## BT_1084 – DUF4923 domain-containing protein in Bacteroides thetaiotaomicron

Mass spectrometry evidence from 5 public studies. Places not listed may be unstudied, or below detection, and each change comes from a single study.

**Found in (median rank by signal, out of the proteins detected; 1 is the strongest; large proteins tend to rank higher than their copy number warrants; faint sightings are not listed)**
- cultured cells; rank 870 of 2000 (3 studies, 850 to 870)
- cultured cells (Bacteroides thetaiotaomicron with Agathobacter rectalis); rank 900 of 2000 (1 study)

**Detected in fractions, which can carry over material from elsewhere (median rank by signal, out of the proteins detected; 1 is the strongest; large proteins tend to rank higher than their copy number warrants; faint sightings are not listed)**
- cultured cells, membranes; rank 640 of 3200 (1 study)

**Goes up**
- glucose-6-phosphate dehydrogenase (BT1221) deletion vs wild type [outer membrane vesicles from cultures of Bacteroides thetaiotaomicron VPI-5482]: 1.7-fold (n=5)

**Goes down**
- rokA (glucokinase) deletion vs wild type [whole cells of Bacteroides thetaiotaomicron VPI-5482]: 1.7-fold (n=5)
- rokA deletion in ppGpp0 background vs ppGpp0 alone [whole cells of Bacteroides thetaiotaomicron VPI-5482]: 1.6-fold (n=6)